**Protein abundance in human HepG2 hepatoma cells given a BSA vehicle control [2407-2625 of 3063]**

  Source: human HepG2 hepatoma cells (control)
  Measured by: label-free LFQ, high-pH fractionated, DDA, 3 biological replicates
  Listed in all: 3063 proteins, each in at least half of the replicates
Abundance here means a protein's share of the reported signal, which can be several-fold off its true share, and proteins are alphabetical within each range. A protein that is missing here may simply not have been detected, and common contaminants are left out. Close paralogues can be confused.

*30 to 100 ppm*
AGK (Acylglycerol kinase, mitochondrial); AGO2 (Protein argonaute-2); AKAP8 (A-kinase anchor protein 8); AKR1C1/AKR1C2 (Aldo-keto reductase family 1 member C1); ARHGAP29 (Rho GTPase-activating protein 29); ARHGEF10L (Rho guanine nucleotide exchange factor 10-like protein); ARL3 (ADP-ribosylation factor-like protein 3); ARMT1 (Damage-control phosphatase ARMT1); ARPC5 (Actin-related protein 2/3 complex subunit 5); ATP6AP2 (Renin receptor); ATP6V0A1 (V-type proton ATPase 116 kDa subunit a 1); BRD3 (Bromodomain-containing protein 3); CADM1 (Cell adhesion molecule 1); CD2BP2 (CD2 antigen cytoplasmic tail-binding protein 2); CDK5RAP1 (Mitochondrial tRNA methylthiotransferase CDK5RAP1); CHCHD1 (Small ribosomal subunit protein mS37); CHERP (Calcium homeostasis endoplasmic reticulum protein); COG8 (Conserved oligomeric Golgi complex subunit 8); COIL (Coilin); CORO7 (Coronin-7); CPE (Carboxypeptidase E); CUL4A (Cullin-4A); CUL7 (Cullin-7); DCDC2 (Doublecortin domain-containing protein 2).
DDX41 (Probable ATP-dependent RNA helicase DDX41); DQX1 (ATP-dependent RNA helicase homolog DQX1); EIF2B5 (Translation initiation factor eIF2B subunit epsilon); ESF1 (ESF1 homolog); EXOC2 (Exocyst complex component 2); EXOC7 (Exocyst complex component 7); EXOC8 (Exocyst complex component 8); EXOSC2 (Exosome complex component RRP4); EXOSC9 (Exosome complex component RRP45); FAM114A2 (Protein FAM114A2); FMR1 (Fragile X messenger ribonucleoprotein 1); FNBP4 (Formin-binding protein 4); FUCA2 (Plasma alpha-L-fucosidase); GALNS (N-acetylgalactosamine-6-sulfatase); GATAD2A (Transcriptional repressor p66-alpha); GINS3 (DNA replication complex GINS protein PSF3); GOPC (Golgi-associated PDZ and coiled-coil motif-containing protein); HAAO (3-hydroxyanthranilate 3,4-dioxygenase); HDDC2 (5'-deoxynucleotidase HDDC2); HKDC1 (Hexokinase HKDC1); HLA-C (HLA class I histocompatibility antigen, C alpha chain); HPCAL1/HPCA (Hippocalcin-like protein 1); HPF1 (Histone PARylation factor 1); HSPA13 (Heat shock 70 kDa protein 13).
IGSF1 (Immunoglobulin superfamily member 1); INTS12 (Integrator complex subunit 12); IRF2BP1 (Interferon regulatory factor 2-binding protein 1); ISCA2 (Iron-sulfur cluster assembly 2 homolog, mitochondrial); KIAA0319L (Dyslexia-associated protein KIAA0319-like protein); KIAA2013 (Uncharacterized protein KIAA2013); KIN (DNA/RNA-binding protein KIN17); LAMTOR1 (Ragulator complex protein LAMTOR1); LGMN (Legumain); MAK16 (Protein MAK16 homolog); MCAT (Malonyl-CoA-acyl carrier protein transacylase, mitochondrial); MED4 (Mediator of RNA polymerase II transcription subunit 4); METTL17 (Ribosome assembly protein METTL17, mitochondrial); MTCH2 (Mitochondrial carrier homolog 2); MTPAP (Poly(A) RNA polymerase, mitochondrial); MYO1D (Unconventional myosin-Id); NAA50 (N-alpha-acetyltransferase 50); NCBP3 (Nuclear cap-binding protein subunit 3); NEDD4L (E3 ubiquitin-protein ligase NEDD4-like); NOL4L (Nucleolar protein 4-like); NR3C1 (Glucocorticoid receptor); NSUN4 (5-cytosine rRNA methyltransferase NSUN4); NT5DC2 (5'-nucleotidase domain-containing protein 2); NUDT19 (Acyl-coenzyme A diphosphatase NUDT19).
OFD1 (Centriole and centriolar satellite protein OFD1); OXSM (3-oxoacyl-[acyl-carrier-protein] synthase, mitochondrial); PDCL3 (Phosducin-like protein 3); PKN1 (Serine/threonine-protein kinase N1); PLRG1 (Pleiotropic regulator 1); PML (Protein PML); PMVK (Phosphomevalonate kinase); POLE4 (DNA polymerase epsilon subunit 4); PPP4R3A (Serine/threonine-protein phosphatase 4 regulatory subunit 3A); PPP4R3B (Serine/threonine-protein phosphatase 4 regulatory subunit 3B); PPP6R2 (Serine/threonine-protein phosphatase 6 regulatory subunit 2); PTPN12 (Tyrosine-protein phosphatase non-receptor type 12); RMDN1 (Regulator of microtubule dynamics protein 1); RMND1 (Required for meiotic nuclear division protein 1 homolog); RNASEH2C (Ribonuclease H2 subunit C); RPTOR (Regulatory-associated protein of mTOR); RRM2 (Ribonucleoside-diphosphate reductase subunit M2); RSU1 (Ras suppressor protein 1); RUFY1 (RUN and FYVE domain-containing protein 1); SCAF4 (SR-related and CTD-associated factor 4); SH3BP1 (SH3 domain-binding protein 1); SLC38A10 (Solute carrier family 38 member 10); SLC39A4 (Zinc transporter ZIP4); SLX9 (Ribosome biogenesis protein SLX9 homolog).
SNX2 (Sorting nexin-2); SNX6 (Sorting nexin-6); SP1 (Transcription factor Sp1); SREK1 (Splicing regulatory glutamine/lysine-rich protein 1); STRN (Striatin); SYNJ2 (Synaptojanin-2); TAB1 (TGF-beta-activated kinase 1 and MAP3K7-binding protein 1); TESC (Calcineurin B homologous protein 3); TMEM245 (Transmembrane protein 245); TOMM40 (Mitochondrial import receptor subunit TOM40 homolog); TRIM33 (E3 ubiquitin-protein ligase TRIM33); TSPAN8 (Tetraspanin-8); TUT4 (Terminal uridylyltransferase 4); TXLNG (Gamma-taxilin); UBA5 (Ubiquitin-like modifier-activating enzyme 5); UBE3A (Ubiquitin-protein ligase E3A); UTP4 (U3 small nucleolar RNA-associated protein 4 homolog); VPS4B (Vacuolar protein sorting-associated protein 4B); WASH6P (WAS protein family homolog 6); WDR26 (WD repeat-containing protein 26).

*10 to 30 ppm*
AAR2 (Protein AAR2 homolog); ACSS2 (Acetyl-coenzyme A synthetase, cytoplasmic); AGAP3 (Arf-GAP with GTPase, ANK repeat and PH domain-containing protein 3); ASCC3 (Activating signal cointegrator 1 complex subunit 3); ATRX (Transcriptional regulator ATRX); CASP3 (Caspase-3); CDC23 (Cell division cycle protein 23 homolog); CDK9 (Cyclin-dependent kinase 9); CDKN2AIPNL (CDKN2AIP N-terminal-like protein); CEP170 (Centrosomal protein of 170 kDa); CFB (Complement factor B); CLIP2 (CAP-Gly domain-containing linker protein 2); CMAS (N-acylneuraminate cytidylyltransferase); CNOT9 (CCR4-NOT transcription complex subunit 9); CNTNAP1 (Contactin-associated protein 1); COQ6 (Ubiquinone biosynthesis monooxygenase COQ6, mitochondrial); CTDP1 (RNA polymerase II subunit A C-terminal domain phosphatase); CTNNBIP1 (Beta-catenin-interacting protein 1); DDX24 (ATP-dependent RNA helicase DDX24); DECR2 (Peroxisomal 2,4-dienoyl-CoA reductase [(3E)-enoyl-CoA-producing]); DMD (Dystrophin); DNAAF10 (Dynein axonemal assembly factor 10); DUSP9 (Dual specificity protein phosphatase 9); ELAC2 (Zinc phosphodiesterase ELAC protein 2); EPDR1 (Mammalian ependymin-related protein 1); EPN1 (Epsin-1); ERLEC1 (Endoplasmic reticulum lectin 1); FAM107B (Protein FAM107B); FANCI (Fanconi anemia group I protein); FNBP1 (Formin-binding protein 1).
FNTA (Protein farnesyltransferase/geranylgeranyltransferase type-1 subunit alpha); GADD45GIP1 (Large ribosomal subunit protein mL64); GCC1 (GRIP and coiled-coil domain-containing protein 1); GPHN (Gephyrin); GSK3B (Glycogen synthase kinase-3 beta); GUF1 (Translation factor GUF1, mitochondrial); HNF4A (Hepatocyte nuclear factor 4-alpha); HS1BP3 (HCLS1-binding protein 3); HS2ST1 (Heparan sulfate 2-O-sulfotransferase 1); HSDL1 (Inactive hydroxysteroid dehydrogenase-like protein 1); IRF2BPL (Probable E3 ubiquitin-protein ligase IRF2BPL); ITSN1 (Intersectin-1); KANK4 (KN motif and ankyrin repeat domain-containing protein 4); KAT8 (Histone acetyltransferase KAT8); KIAA1217 (Sickle tail protein homolog); METTL16 (RNA N(6)-adenosine-methyltransferase METTL16); MRGBP (MRG/MORF4L-binding protein); NAA30 (N-alpha-acetyltransferase 30); NBAS (NBAS subunit of NRZ tethering complex); NIF3L1 (NIF3-like protein 1); NKRF (NF-kappa-B-repressing factor); NRAS/HRAS/KRAS (GTPase NRas); NUP160 (Nuclear pore complex protein Nup160); PANK2 (Pantothenate kinase 2, mitochondrial); PDLIM7 (PDZ and LIM domain protein 7); PEX11B (Peroxisomal membrane protein 11B); PEX19 (Peroxisomal biogenesis factor 19); PHACTR4 (Phosphatase and actin regulator 4); PHLDB2 (Pleckstrin homology-like domain family B member 2); PIP4K2B (Phosphatidylinositol 5-phosphate 4-kinase type-2 beta).
POLR1A (DNA-directed RNA polymerase I subunit RPA1); POLR1G (DNA-directed RNA polymerase I subunit RPA34); PPP6R1 (Serine/threonine-protein phosphatase 6 regulatory subunit 1); PRRC2B (Protein PRRC2B); PTPRK (Receptor-type tyrosine-protein phosphatase kappa); PXN (Paxillin); RAB21 (Ras-related protein Rab-21); RAB4A (Ras-related protein Rab-4A); RABEP2 (Rab GTPase-binding effector protein 2); RALGAPA2 (Ral GTPase-activating protein subunit alpha-2); RCOR1 (REST corepressor 1); RDH13 (Retinol dehydrogenase 13); RHOG (Rho-related GTP-binding protein RhoG); RNF220 (E3 ubiquitin-protein ligase RNF220); RPS6KB1 (Ribosomal protein S6 kinase beta-1); RSRC2 (Arginine/serine-rich coiled-coil protein 2); RTCA (RNA 3'-terminal phosphate cyclase); SCAF11 (Protein SCAF11); SCFD2 (Sec1 family domain-containing protein 2); SELENOF (Selenoprotein F); SERPINB9 (Serpin B9); SETD2 (Histone-lysine N-methyltransferase SETD2); SKIC8 (Superkiller complex protein 8); SNX4 (Sorting nexin-4); SPAG5 (Sperm-associated antigen 5); SPATA20 (Spermatogenesis-associated protein 20); SRBD1 (S1 RNA-binding domain-containing protein 1); STAMBP (STAM-binding protein); SUN2 (SUN domain-containing protein 2); SYNRG (Synergin gamma).
THOC1 (THO complex subunit 1); TJAP1 (Tight junction-associated protein 1); TMED2 (Transmembrane emp24 domain-containing protein 2); TMED5 (Transmembrane emp24 domain-containing protein 5); TRUB1 (Pseudouridylate synthase TRUB1); TTC4 (Tetratricopeptide repeat protein 4); UNC119B (Protein unc-119 homolog B); USP8 (Ubiquitin carboxyl-terminal hydrolase 8); UTP3 (Something about silencing protein 10); VRK1 (Serine/threonine-protein kinase VRK1); WDR44 (WD repeat-containing protein 44); WDR46 (WD repeat-containing protein 46); ZC3HC1 (Zinc finger C3HC-type protein 1).